## Disintegrin and metalloproteinase domain-containing protein 10 (ADAM10) in Homo sapiens (entries 1 to 269 of 1078)

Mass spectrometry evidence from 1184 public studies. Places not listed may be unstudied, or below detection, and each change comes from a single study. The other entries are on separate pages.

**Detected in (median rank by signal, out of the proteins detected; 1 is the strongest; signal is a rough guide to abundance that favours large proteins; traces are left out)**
  proximal tubular epithelial cells | rank 270 of 6400 (1 study)
  platelets | rank 370 of 3100 (7 studies, 270 to 540)
  blood platelets | rank 340 of 2600 (4 studies, 260 to 660)
  KBM-7 cells | rank 600 of 7500 (1 study)
  sweat | rank 210 of 920 (2 studies, 210 to 220)
  TEX cells | rank 600 of 6800 (1 study)
  MFM223 and MDA-MB-231 cells | rank 660 of 6900 (1 study)
  ovarian clear cell carcinoma cells | rank 660 of 6100 (1 study)
  metastatic pancreatic ductal adenocarcinoma tumor | rank 720 of 7000 (1 study)
  Calu-3 cells | rank 790 of 7400 (2 studies, 630 to 960)
  lentoid bodies | rank 880 of 8700 (1 study)
  D283 Med cells | rank 920 of 9600 (1 study)
  MOLT-16 cells | rank 580 of 3400 (1 study)
  A549-ACE2 cells (Homo sapiens with Severe acute respiratory syndrome-related coronavirus) | rank 770 of 5700 (1 study)
  MRC-5 cells | rank 780 of 5900 (1 study)
  liver sinusoidal endothelial cells | rank 870 of 6800 (1 study)
  brainstem | rank 720 of 4000 (1 study)
  endothelial cells | rank 760 of 4300 (1 study)
  RS4;11 cells | rank 890 of 5800 (1 study)
  hepatic stellate cells | rank 940 of 6400 (1 study)
  RT-112 cells | rank 600 of 2600 (1 study)
  blood outgrowth endothelial cells | rank 1100 of 8300 (1 study)
  placenta barrier model | rank 1000 of 7000 (1 study)
  renal proximal tubular epithelial cells | rank 1100 of 7500 (1 study)
  renal proximal tubular epithelial cells (Homo sapiens with BK polyomavirus) | rank 1100 of 7500 (1 study)
  HCCLM3 cells | rank 950 of 5800 (1 study)
  temporal artery | rank 820 of 4200 (1 study)
  occipital artery | rank 820 of 4200 (1 study)
  bladder cancer cell lines | rank 890 of 4900 (1 study)
  OVCAR-3 cells | rank 1100 of 7300 (3 studies, 950 to 1400)
  COR-L24 cells | rank 1200 of 8500 (1 study)
  N/TERT-1 keratinocytes | rank 1100 of 6900 (1 study)
  internal thoracic artery endothelial cells | rank 720 of 3000 (1 study)
  gastric cancer cell lines | rank 1100 of 7500 (1 study)
  A549-ACE2 cells | rank 1000 of 6000 (2 studies, 810 to 1200)
  iPSC-derived endothelial cells | rank 1100 of 6700 (1 study)
  cerebral thrombus | rank 310 of 530 (1 study)
  JJN-3 cells | rank 1200 of 8400 (1 study)
  K029A cells | rank 1100 of 6600 (1 study)
  Calu-3 cells (Homo sapiens with Severe acute respiratory syndrome coronavirus 2) | rank 1200 of 7400 (4 studies, 940 to 1300)
  HK-2 cells (Homo sapiens with Severe acute respiratory syndrome coronavirus 2) | rank 900 of 4300 (1 study)
  blood neutrophils | rank 810 of 3500 (10 studies, middle half 530 to 930)
  Ewing sarcoma cells | rank 1200 of 7300 (1 study)
  LS1034 cells | rank 1200 of 7900 (1 study)
  endothelial colony forming cells | rank 1300 of 8300 (1 study)
  feces | rank 340 of 610 (1 study)
  iPSC-derived dopaminergic neurons | rank 1300 of 8800 (1 study)
  SU.86.86 cells | rank 1200 of 7900 (1 study)
  LS180 cells | rank 1500 of 11000 (1 study)
  A549 cells (Homo sapiens with Simian adenovirus Y25 with Severe acute respiratory syndrome coronavirus 2) | rank 1100 of 6400 (1 study)
  cervical squamous cell carcinoma cells | rank 1100 of 6300 (1 study)
  intermediate monocytes | rank 920 of 4100 (1 study)
  A549-hACE2 cells | rank 1200 of 6700 (1 study)
  breast milk | rank 320 of 460 (1 study)
  MRC-5 cells (Homo sapiens with Simian adenovirus Y25 with Severe acute respiratory syndrome coronavirus 2) | rank 1100 of 5900 (1 study)
  TT cells | rank 1300 of 8100 (1 study)
  vestibular schwannoma | rank 340 of 530 (1 study)
  MCF7 and T47D cells | rank 1300 of 7400 (1 study)
  A549-ACE2 cells (Homo sapiens with Severe acute respiratory syndrome coronavirus 2) | rank 1200 of 6000 (2 studies, 790 to 1500)
  iPSC-derived macrophages | rank 1000 of 4500 (4 studies, 680 to 1200)
  A549-hACE2 cells (Homo sapiens with Severe acute respiratory syndrome coronavirus 2) | rank 1200 of 6700 (1 study)
  cultured cancer cells | rank 1400 of 8300 (1 study)
  iPSC-derived microglia | rank 1100 of 4800 (4 studies, 1000 to 1900)
  cardiac endothelial cells | rank 1400 of 8400 (1 study)
  PEO1 cells | rank 1200 of 6300 (1 study)
  trophoblast stem cells | rank 1100 of 5200 (2 studies, 940 to 1300)
  3D bone model | rank 920 of 3300 (1 study)
  urinary bladder | rank 880 of 3100 (2 studies, 160 to 1600)
  stem cell-derived islets | rank 1100 of 4700 (1 study)
  cerebrospinal fluid | rank 520 of 1100 (7 studies, 180 to 1000)
  sputum | rank 820 of 2600 (1 study)
  KARPAS-45 cells | rank 940 of 3400 (1 study)
  SUP-T1 cells | rank 900 of 3100 (1 study)
  hESC-derived organoids | rank 1400 of 7200 (1 study)
  white matter | rank 900 of 3100 (4 studies, 750 to 1400)
  KYSE-270 cells | rank 1500 of 8300 (1 study)
  pancreatic cancer cells | rank 1400 of 7000 (2 studies, 1000 to 1700)
  liver endothelial cells | rank 1500 of 8400 (1 study)
  KG-1a cells | rank 1300 of 6000 (1 study)
  A549 cells | rank 1300 of 6300 (27 studies, middle half 1100 to 1600)
  microglia | rank 1400 of 7200 (1 study)
  NCI-H929 cells | rank 1500 of 8500 (1 study)
  pancreas | rank 1300 of 6300 (2 studies, 790 to 1800)
  colorectal adenoma | rank 1200 of 5200 (2 studies, 1000 to 1400)
  kidney tubular epithelial cells | rank 1600 of 9200 (1 study)
  macrophages | rank 1000 of 3600 (2 studies, 740 to 1300)
  NALM-6 cells | rank 1500 of 8100 (1 study)
  ML-2 cells | rank 1300 of 5800 (1 study)
  NIH:OVCAR-3 cells | rank 1200 of 4900 (1 study)
  LX-2 cells | rank 1500 of 7300 (2 studies, 660 to 2200)
  LOUCY cells | rank 1000 of 3600 (1 study)
  enteroids | rank 1400 of 6300 (1 study)
  blood | rank 1000 of 3400 (1 study)
  astrocytes (Homo sapiens with Severe acute respiratory syndrome coronavirus 2) | rank 1300 of 5600 (1 study)
  urothelial cells | rank 1500 of 7500 (1 study)
  H226 cells | rank 970 of 3100 (1 study)
  astrocytes (Homo sapiens with Human immunodeficiency virus 1 with Severe acute respiratory syndrome coronavirus 2) | rank 1300 of 5600 (1 study)
  urothelial cells (Homo sapiens with BK polyomavirus) | rank 1500 of 7500 (1 study)
  Kasumi-1 cells | rank 1300 of 5200 (2 studies, 940 to 1600)
  prostate cancer cells | rank 1500 of 7100 (3 studies, 830 to 3200)
  iris | rank 930 of 2800 (1 study)
  seminal plasma | rank 490 of 780 (1 study)
  HEL cells | rank 1300 of 5500 (1 study)
  Panc 10.05 cells | rank 1300 of 5500 (1 study)
  intestinal organoid monolayers (Homo sapiens with microbial community) | rank 1400 of 6300 (1 study)
  A-498 cells | rank 1300 of 5300 (2 studies, 960 to 1600)
  CD8+ CAR-T cells | rank 1400 of 6400 (1 study)
  SKOV3-IP1 cells | rank 1400 of 6300 (1 study)
  acute myeloid leukemia cells | rank 1200 of 4300 (1 study)
  HUVEC-CS cells | rank 1400 of 5900 (1 study)
  iPSC-derived myoblasts | rank 1400 of 5700 (1 study)
  GAMG cells | rank 1500 of 7000 (2 studies, 1400 to 1600)
  colon organoids | rank 1100 of 3300 (3 studies, 1000 to 2100)
  OV231 cells | rank 1600 of 7200 (1 study)
  CD4+ CAR-T cells | rank 1300 of 5100 (1 study)
  astrocytes | rank 1300 of 4800 (2 studies, 1200 to 1300)
  NB4 cells | rank 1300 of 4900 (2 studies, 1100 to 1500)
  BxPC-3 cells | rank 1100 of 3300 (3 studies, 1100 to 1300)
  induced hepatocytes | rank 1400 of 5900 (1 study)
  A549 cells (Homo sapiens with Human adenovirus C serotype 5) | rank 1400 of 5600 (1 study)
  1411H cells | rank 850 of 2100 (1 study)
  HLE-B3 cells | rank 1300 of 4600 (1 study)
  LNCaP cells | rank 1400 of 6000 (7 studies, 570 to 2900)
  OE33 cells | rank 1300 of 4600 (2 studies, 830 to 1700)
  kidney endothelial cells | rank 1700 of 8500 (1 study)
  cerebral cortex | rank 1400 of 5500 (4 studies, 710 to 2000)
  semen | rank 670 of 1300 (2 studies, 440 to 900)
  SK-MEL-2 cells | rank 1500 of 6600 (1 study)
  U251 cells | rank 1400 of 5400 (3 studies, 1300 to 1900)
  OECM-1 cells | rank 1600 of 6700 (1 study)
  pancreatic tumor epithelium | rank 1100 of 3200 (1 study)
  pancreatic cancer cell lines | rank 1200 of 3500 (1 study)
  BT-549 cells | rank 1700 of 7200 (2 studies, 1600 to 1700)
  prostate cancer organoids | rank 1600 of 7100 (1 study)
  HaCaT cells | rank 1500 of 5800 (5 studies, 720 to 2800)
  BT-20 cells | rank 1500 of 6000 (2 studies, 810 to 2200)
  midbrain organoids | rank 1500 of 6300 (1 study)
  CHLA-266 cells | rank 1000 of 2700 (1 study)
  aqueous humor | rank 760 of 1500 (2 studies, 720 to 800)
  RMG-1 cells | rank 990 of 2500 (1 study)
  peripheral blood mononuclear cells | rank 1500 of 5900 (5 studies, 1200 to 2800)
  SaOS-2 cells | rank 1400 of 5400 (2 studies, 990 to 1900)
  OCI-AML5 cells | rank 1500 of 5900 (1 study)
  LPS141 cells | rank 1600 of 6600 (1 study)
  intestinal organoids | rank 680 of 1200 (2 studies, 350 to 1000)
  GP2d cells | rank 1600 of 6200 (1 study)
  brain microvascular endothelial cells | rank 1400 of 4900 (5 studies, 1100 to 1600)
  liver metastasis | rank 1700 of 7000 (1 study)
  HEL92.1.7 cells | rank 1500 of 5800 (1 study)
  U937 cells | rank 1500 of 5800 (5 studies, 1300 to 2200)
  HSB-2 cells | rank 1200 of 3300 (1 study)
  bronchial epithelial cells (Homo sapiens with Severe acute respiratory syndrome coronavirus 2) | rank 1500 of 5400 (1 study)
  aortic endothelial cells | rank 1600 of 6100 (2 studies, 1200 to 1900)
  neutrophils | rank 1100 of 2900 (5 studies, 930 to 1700)
  PL-21 cells | rank 1500 of 5700 (1 study)
  lung endothelial cells | rank 1900 of 8500 (1 study)
  bronchial epithelial cells (Homo sapiens with Severe acute respiratory syndrome-related coronavirus) | rank 1500 of 5400 (1 study)
  skeletal muscle myotubes | rank 1200 of 3400 (2 studies, 780 to 1600)
  exocrine pancreas parenchyma | rank 1500 of 5900 (1 study)
  SCaBER cells | rank 1500 of 5400 (1 study)
  craniopharyngioma | rank 1200 of 3600 (1 study)
  EA.hy926 cells | rank 1800 of 7900 (2 studies, 1600 to 2000)
  HUVEC | rank 1600 of 6500 (5 studies, 1200 to 2900)
  H441 cells | rank 1800 of 7600 (3 studies, 1100 to 2100)
  SK-OV-3 cells | rank 1300 of 3900 (5 studies, 530 to 2100)
  HPB-ALL cells | rank 1200 of 3200 (1 study)
  ACHN cells | rank 1200 of 3400 (1 study)
  iPSC-derived cardioids | rank 1400 of 4600 (1 study)
  ARPE-19 cells | rank 1700 of 6600 (2 studies, 1000 to 2300)
  SKM-1 cells | rank 1600 of 6000 (1 study)
  substantia nigra | rank 1500 of 5000 (2 studies, 1100 to 1800)
  A549 cells (Homo sapiens with Severe acute respiratory syndrome coronavirus 2) | rank 1300 of 4100 (4 studies, 890 to 1400)
  HSC-6 cells | rank 1200 of 3200 (1 study)
  cancer-associated fibroblasts | rank 1700 of 6700 (2 studies, 1100 to 2200)
  foreskin fibroblasts | rank 1500 of 5100 (2 studies, 1400 to 1500)
  THP-1 cells | rank 1400 of 4800 (17 studies, middle half 1300 to 1900)
  ALL-SIL cells | rank 1200 of 3300 (1 study)
  low-grade serous ovarian carcinoma cell lines | rank 1500 of 5500 (1 study)
  SIG-M5 cells | rank 1600 of 5800 (1 study)
  LM2 cells | rank 1800 of 7400 (1 study)
  iPSC-derived midbrain progenitor cells | rank 1700 of 6700 (1 study)
  MIA PaCa-2 cells | rank 1600 of 5600 (10 studies, middle half 1300 to 1900)
  Mono-Mac-6 cells | rank 1600 of 6000 (1 study)
  embryonic stem cells | rank 1800 of 7100 (6 studies, 1600 to 3000)
  Caco-2 cells | rank 1600 of 6000 (4 studies, 1300 to 4600)
  A549 cells (Homo sapiens with Influenza A virus) | rank 1800 of 7100 (4 studies, 730 to 2400)
  thrombus | rank 880 of 1800 (2 studies, 320 to 1500)
  colorectal cancer organoids | rank 1700 of 6200 (3 studies, 720 to 2700)
  HaCaT cells (Homo sapiens with Human alphaherpesvirus 1) | rank 1600 of 5800 (1 study)
  kidney tubulointerstitium | rank 1700 of 6800 (1 study)
  exocrine pancreas | rank 1600 of 5800 (2 studies, 1400 to 1900)
  colon goblet cells | rank 1700 of 6800 (1 study)
  monocyte-derived macrophages | rank 1500 of 5000 (8 studies, middle half 1400 to 1700)
  RPMI-8226 cells | rank 1700 of 6200 (2 studies, 1500 to 1800)
  MDA-MB-435 cells | rank 960 of 2000 (1 study)
  induced pluripotent stem cells | rank 1800 of 7300 (17 studies, middle half 1500 to 2200)
  ovarian carcinoma | rank 1400 of 4400 (1 study)
  brain endothelial cells | rank 2000 of 8500 (1 study)
  intrahepatic cholangiocarcinoma cell lines | rank 1100 of 2700 (1 study)
  1321N1 cells | rank 2300 of 11000 (1 study)
  SK-MEL-28 cells | rank 2300 of 11000 (1 study)
  bile duct | rank 1500 of 4600 (1 study)
  olfactory mucosa | rank 1300 of 3300 (1 study)
  Hep3B2.1-7 cells | rank 1800 of 6600 (1 study)
  osteoblasts | rank 1800 of 7100 (1 study)
  bronchoalveolar lavage fluid | rank 980 of 2000 (3 studies, 670 to 1900)
  PL45 cells | rank 1100 of 2500 (1 study)
  medulla oblongata | rank 1200 of 2900 (1 study)
  dermal fibroblasts | rank 1700 of 5700 (9 studies, middle half 1500 to 2200)
  uterine fluid | rank 1100 of 2400 (1 study)
  ABC-1 cells | rank 1300 of 3300 (1 study)
  thoracic aorta | rank 1800 of 6800 (1 study)
  SNU-387 cells | rank 1800 of 6300 (2 studies, 1100 to 2400)
  CD4+ T cells | rank 2000 of 7700 (2 studies, 1600 to 2300)
  induced neurons | rank 1800 of 6700 (4 studies, 1700 to 3800)
  MM6 cells | rank 1700 of 5900 (1 study)
  HT-29 cells | rank 1900 of 7100 (6 studies, 1200 to 3200)
  Jurkat cells | rank 1800 of 6300 (16 studies, middle half 1400 to 2300)
  iPSC-derived neural cells | rank 2000 of 8300 (1 study)
  WM239A cells | rank 1900 of 7200 (1 study)
  MEG-01 cells | rank 1900 of 7300 (2 studies, 880 to 3000)
  trigeminal ganglion | rank 1100 of 2300 (1 study)
  KG-1 cells | rank 1800 of 6000 (1 study)
  HFFF2 cells | rank 1900 of 6700 (1 study)
  kidney cortex | rank 1600 of 4600 (2 studies, 1500 to 1600)
  adipose tissue mast cells | rank 1200 of 3000 (1 study)
  iPSC-derived cardiac cells | rank 1900 of 6800 (1 study)
  KM12L4a cells | rank 1700 of 5600 (1 study)
  choroid plexus organoids | rank 1800 of 6300 (1 study)
  HMC3 cells | rank 2100 of 8100 (2 studies, 1900 to 2300)
  cerebellar cortex | rank 890 of 1500 (1 study)
  myospheres | rank 1100 of 2500 (1 study)
  prostate | rank 1200 of 2500 (3 studies, 810 to 1500)
  temporal cortex | rank 1600 of 4800 (2 studies, 1200 to 2000)
  EBC-1 cells | rank 2000 of 7100 (1 study)
  peripheral blood AML blasts | rank 1700 of 5500 (1 study)
  OCI-Ly1 cells | rank 2100 of 7900 (1 study)
  iPSC-derived astrocytes | rank 1900 of 6900 (3 studies, 890 to 4000)
  patient-derived tumoroids | rank 1900 of 6600 (1 study)
  epidermis of skin equivalent | rank 1400 of 3700 (1 study)
  pancreatic duct-like organoids | rank 1700 of 5200 (2 studies, 1500 to 1900)
  peripheral blood leukemia cells | rank 1800 of 5600 (3 studies, 1400 to 1900)
  HL-60 cells | rank 1800 of 5500 (4 studies, 1600 to 3200)
  trophectoderm stem cells | rank 1300 of 3000 (1 study)
  HBLAK cells | rank 1200 of 2400 (1 study)
  MM.1S cells | rank 1800 of 5600 (8 studies, middle half 1400 to 2000)
  WaGa cells (Homo sapiens with Merkel cell polyomavirus) | rank 1500 of 4200 (1 study)
  UM-UC-3 cells | rank 1700 of 5200 (1 study)
  circulating osteoprogenitor cells | rank 1300 of 2900 (1 study)
  UT-7 cells | rank 1800 of 5900 (1 study)
  tear fluid | rank 1200 of 2400 (5 studies, 600 to 1500)
  DU145 cells | rank 1900 of 6200 (2 studies, 1800 to 2000)
  subcutaneous adipose tissue | rank 1500 of 3900 (3 studies, 1400 to 2900)
  giant cell tumor of bone cells | rank 2000 of 7000 (1 study)
  pelvis | rank 1800 of 5400 (1 study)
  SF188 cells | rank 1300 of 2800 (1 study)
  SET-2 cells | rank 1800 of 5900 (1 study)
  lung adenocarcinoma cells | rank 2000 of 7100 (2 studies, 1900 to 2200)
  PLB-985 cells | rank 1900 of 5900 (1 study)
  hTERT RPE-1 cells | rank 2100 of 7800 (2 studies, 1800 to 2400)
  myotubes | rank 1500 of 3700 (2 studies, 1400 to 1600)
  Panc-1 cells | rank 1900 of 5900 (7 studies, 1300 to 2800)
  RC-K8 cells | rank 2200 of 7800 (1 study)
  neural stem cells | rank 2200 of 8400 (2 studies, 2200 to 2300)
  iPSC-derived astrocytes (Homo sapiens with JC polyomavirus) | rank 2100 of 7600 (1 study)
  A431 cells | rank 2200 of 8000 (2 studies, 2000 to 2400)
  trophectoderm-like cells | rank 2300 of 8600 (1 study)
  THP-1 macrophages | rank 1800 of 5500 (7 studies, 850 to 2900)
  AML cells | rank 1900 of 5800 (4 studies, 1700 to 2400)